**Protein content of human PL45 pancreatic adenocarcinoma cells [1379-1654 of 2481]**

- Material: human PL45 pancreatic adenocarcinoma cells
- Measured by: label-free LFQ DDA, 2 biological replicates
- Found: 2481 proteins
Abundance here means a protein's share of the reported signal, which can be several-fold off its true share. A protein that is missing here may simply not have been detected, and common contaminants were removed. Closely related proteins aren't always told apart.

| gene | share (ppm) | found in |
| --- | --- | --- |
| UFD1 | 51 | 2/2 |
| HNRNPH2 | 51 | 1/2 |
| HADH | 51 | 1/2 |
| ACSL3 | 51 | 2/2 |
| NHP2 | 51 | 2/2 |
| STAM | 51 | 1/2 |
| EPPK1 | 51 | 2/2 |
| BAG3 | 50 | 2/2 |
| ARL3 | 50 | 2/2 |
| FTSJ3 | 50 | 2/2 |
| RIGI | 50 | 2/2 |
| DHX30 | 50 | 2/2 |
| MRPL15 | 49 | 2/2 |
| ATP6V1C1 | 49 | 2/2 |
| SEC11A | 49 | 2/2 |
| SEPTIN10 | 49 | 2/2 |
| PHGDH | 49 | 2/2 |
| PSMB9 | 49 | 1/2 |
| ATXN2 | 48 | 2/2 |
| EIF4E | 48 | 1/2 |
| TNPO3 | 48 | 2/2 |
| CSTB | 48 | 2/2 |
| SNRPC | 48 | 1/2 |
| COX6A1 | 48 | 1/2 |
| TSTD1 | 48 | 2/2 |
| ZFR | 48 | 2/2 |
| RBMS2 | 47 | 2/2 |
| STK39 | 47 | 2/2 |
| RDH11 | 47 | 2/2 |
| MYBBP1A | 47 | 2/2 |
| SCEL | 47 | 2/2 |
| ACOT7 | 47 | 2/2 |
| PLAA | 47 | 2/2 |
| SAMM50 | 47 | 2/2 |
| IDH3B | 46 | 2/2 |
| SEC31A | 46 | 2/2 |
| SLC25A11 | 46 | 2/2 |
| CIAO1 | 46 | 2/2 |
| C3 | 46 | 1/2 |
| GCLM | 46 | 2/2 |
| GATAD2A | 46 | 1/2 |
| GLG1 | 46 | 1/2 |
| HEATR1 | 45 | 2/2 |
| STRN3 | 45 | 2/2 |
| SGPL1 | 45 | 2/2 |
| PDCD10 | 45 | 2/2 |
| PSMD10 | 44 | 2/2 |
| GCLC | 44 | 2/2 |
| DUSP3 | 44 | 2/2 |
| TIPRL | 44 | 2/2 |
| CD151 | 44 | 1/2 |
| WDR12 | 44 | 2/2 |
| TBL2 | 44 | 2/2 |
| PDS5A | 44 | 2/2 |
| UCHL3 | 43 | 1/2 |
| DDAH2 | 43 | 2/2 |
| ECI2 | 43 | 2/2 |
| NUP160 | 43 | 2/2 |
| COLGALT1 | 43 | 2/2 |
| SNX5 | 43 | 2/2 |
| RAD21 | 43 | 2/2 |
| COPS5 | 43 | 2/2 |
| LAMA5 | 43 | 2/2 |
| TMED2 | 43 | 2/2 |
| MRPS34 | 43 | 2/2 |
| ABCD3 | 42 | 2/2 |
| TKFC | 42 | 2/2 |
| DDX47 | 42 | 2/2 |
| CPOX | 42 | 2/2 |
| NUMB | 42 | 2/2 |
| PLSCR1 | 42 | 2/2 |
| RIC8A | 42 | 2/2 |
| CPSF7 | 42 | 2/2 |
| PAWR | 42 | 2/2 |
| NUP214 | 42 | 2/2 |
| ACY1 | 42 | 2/2 |
| AGRN | 42 | 2/2 |
| MOB1A | 42 | 2/2 |
| SART1 | 41 | 2/2 |
| HSPBP1 | 41 | 2/2 |
| SSR1 | 41 | 1/2 |
| ROCK2 | 41 | 2/2 |
| AIF1L | 41 | 2/2 |
| TMEM87A | 41 | 2/2 |
| RNPS1 | 41 | 2/2 |
| ZNRD2 | 41 | 1/2 |
| NSDHL | 41 | 2/2 |
| CSNK2A2 | 41 | 2/2 |
| LNPEP | 41 | 2/2 |
| EDC4 | 40 | 1/2 |
| RPA3 | 40 | 1/2 |
| PRKAR1A | 40 | 2/2 |
| UBTF | 40 | 2/2 |
| TRMT10C | 40 | 2/2 |
| ARL1 | 40 | 2/2 |
| GAPVD1 | 40 | 2/2 |
| PRKRA | 40 | 2/2 |
| DAP3 | 40 | 2/2 |
| HINT2 | 40 | 1/2 |
| MIEN1 | 40 | 2/2 |
| IPO4 | 40 | 2/2 |
| PELP1 | 40 | 1/2 |
| SLC25A1 | 40 | 2/2 |
| SNRPE | 39 | 1/2 |
| CYRIB | 39 | 1/2 |
| MIX23 | 39 | 1/2 |
| POR | 39 | 2/2 |
| NDUFAF2 | 39 | 1/2 |
| NUP210 | 39 | 2/2 |
| ITGAV | 39 | 2/2 |
| NUDCD2 | 39 | 2/2 |
| EMG1 | 39 | 2/2 |
| SPCS3 | 39 | 2/2 |
| CHMP5 | 38 | 2/2 |
| OCLN | 38 | 2/2 |
| NOC2L | 38 | 2/2 |
| PFDN4 | 38 | 1/2 |
| HSD17B12 | 38 | 2/2 |
| SRSF11 | 38 | 1/2 |
| FBP1 | 38 | 2/2 |
| SURF4 | 38 | 1/2 |
| CLPP | 38 | 2/2 |
| CUL3 | 38 | 2/2 |
| TM9SF2 | 38 | 2/2 |
| WDR18 | 38 | 2/2 |
| SEPTIN8 | 38 | 2/2 |
| SCCPDH | 38 | 1/2 |
| OASL | 38 | 2/2 |
| CPT2 | 38 | 1/2 |
| NUFIP2 | 38 | 2/2 |
| NDUFS3 | 38 | 2/2 |
| AP2A2 | 37 | 2/2 |
| ERGIC1 | 37 | 2/2 |
| POLR2B | 37 | 2/2 |
| PDXK | 37 | 1/2 |
| TWF2 | 37 | 1/2 |
| SLTM | 37 | 1/2 |
| RAP2B/RAP2A | 37 | 2/2 |
| BPNT1 | 37 | 2/2 |
| SRRM1 | 37 | 2/2 |
| SMAP | 37 | 2/2 |
| ZMPSTE24 | 37 | 2/2 |
| KLC1 | 37 | 1/2 |
| CPT1A | 37 | 2/2 |
| PRNP | 37 | 2/2 |
| ACOT13 | 37 | 1/2 |
| PNN | 37 | 1/2 |
| FAF1 | 37 | 2/2 |
| NELFA | 37 | 2/2 |
| NAGK | 36 | 2/2 |
| GALE | 36 | 2/2 |
| FAM98B | 36 | 2/2 |
| BLVRA | 36 | 1/2 |
| PSMD14 | 36 | 1/2 |
| CCAR1 | 36 | 2/2 |
| LRBA | 36 | 2/2 |
| POLD1 | 36 | 2/2 |
| LAMP2 | 35 | 1/2 |
| WDR43 | 35 | 1/2 |
| ARPC5L | 35 | 2/2 |
| MAVS | 35 | 2/2 |
| NUP43 | 35 | 2/2 |
| YTHDF3 | 35 | 1/2 |
| RAC2 | 35 | 1/2 |
| NAE1 | 35 | 2/2 |
| GOLM1 | 35 | 2/2 |
| AKR7A2 | 34 | 1/2 |
| RTN3 | 34 | 1/2 |
| SARS1 | 34 | 1/2 |
| RRM2 | 34 | 2/2 |
| TM9SF4 | 34 | 2/2 |
| SOAT1 | 34 | 1/2 |
| C11orf68 | 34 | 2/2 |
| YKT6 | 34 | 2/2 |
| GIGYF2 | 34 | 2/2 |
| LSM3 | 34 | 1/2 |
| DNAAF5 | 34 | 2/2 |
| COPZ1 | 34 | 1/2 |
| UNC45A | 34 | 2/2 |
| EPS15 | 34 | 2/2 |
| ADRM1 | 34 | 1/2 |
| XPOT | 34 | 2/2 |
| RCN2 | 34 | 2/2 |
| NDUFA5 | 33 | 1/2 |
| LAMC1 | 33 | 2/2 |
| NEDD8 | 33 | 1/2 |
| H1-10 | 33 | 2/2 |
| YAP1 | 33 | 1/2 |
| PLAUR | 33 | 2/2 |
| RABGAP1 | 33 | 2/2 |
| SWAP70 | 33 | 2/2 |
| FAM83H | 33 | 2/2 |
| NUP35 | 33 | 2/2 |
| CBX1 | 33 | 1/2 |
| CSTF2 | 33 | 1/2 |
| TSPAN14 | 33 | 1/2 |
| ZNF235 | 33 | 1/2 |
| TOMM34 | 32 | 2/2 |
| TIMM9 | 32 | 1/2 |
| NDUFS6 | 32 | 2/2 |
| SPCS2 | 32 | 1/2 |
| TIMM8A | 32 | 1/2 |
| UBXN7 | 32 | 1/2 |
| DCPS | 32 | 1/2 |
| HIBCH | 32 | 1/2 |
| CFL2 | 32 | 1/2 |
| AK4 | 32 | 1/2 |
| PPT1 | 32 | 1/2 |
| STXBP2 | 32 | 2/2 |
| NOL3 | 32 | 2/2 |
| MRPS18B | 31 | 2/2 |
| COPS3 | 31 | 1/2 |
| SLC16A3 | 31 | 1/2 |
| NTPCR | 31 | 2/2 |
| ILKAP | 31 | 2/2 |
| SH3GLB1 | 31 | 2/2 |
| YLPM1 | 31 | 1/2 |
| RBM12 | 31 | 1/2 |
| CLUH | 31 | 2/2 |
| NDUFV2 | 31 | 2/2 |
| NUP133 | 30 | 2/2 |
| PPID | 30 | 2/2 |
| DDX56 | 30 | 2/2 |
| CZIB | 30 | 1/2 |
| PTCD3 | 30 | 2/2 |
| PRKCI | 30 | 1/2 |
| SH3GLB2 | 30 | 2/2 |
| MYCBP | 30 | 2/2 |
| ECPAS | 30 | 1/2 |
| MTHFD1L | 30 | 1/2 |
| MRPL11 | 30 | 2/2 |
| CD46 | 30 | 2/2 |
| GBF1 | 30 | 2/2 |
| DHRS7 | 29 | 1/2 |
| FDFT1 | 29 | 2/2 |
| PRPF40A | 29 | 1/2 |
| SRPRA | 29 | 1/2 |
| MRTO4 | 29 | 1/2 |
| DNAJC8 | 29 | 1/2 |
| PFN2 | 29 | 2/2 |
| PKN2 | 29 | 2/2 |
| SEPHS1 | 29 | 2/2 |
| UTP15 | 29 | 2/2 |
| ERBIN | 29 | 2/2 |
| TTC1 | 29 | 1/2 |
| GEMIN5 | 29 | 2/2 |
| SON | 29 | 2/2 |
| WDR36 | 29 | 2/2 |
| SLC16A1 | 29 | 1/2 |
| ARHGAP17 | 28 | 2/2 |
| LYAR | 28 | 2/2 |
| MRPS27 | 28 | 2/2 |
| COMT | 28 | 1/2 |
| LBR | 28 | 1/2 |
| PPP1CC | 28 | 1/2 |
| MMAB | 28 | 2/2 |
| GAA | 28 | 2/2 |
| XPNPEP1 | 28 | 1/2 |
| MISP | 28 | 1/2 |
| DDX23 | 28 | 1/2 |
| BOP1 | 28 | 1/2 |
| RRS1 | 28 | 2/2 |
| AP3D1 | 28 | 1/2 |
| LYPLA2 | 28 | 1/2 |
| TOMM20 | 28 | 1/2 |
| ADI1 | 28 | 1/2 |
| MCMBP | 28 | 1/2 |
| ENAH | 27 | 1/2 |
| PFAS | 27 | 2/2 |
| HMGA2 | 27 | 2/2 |
| LSM2 | 27 | 1/2 |
| PDPR | 27 | 2/2 |
| POGLUT3 | 27 | 2/2 |
| NUP88 | 27 | 1/2 |
| COA7 | 27 | 1/2 |
| HTATIP2 | 27 | 1/2 |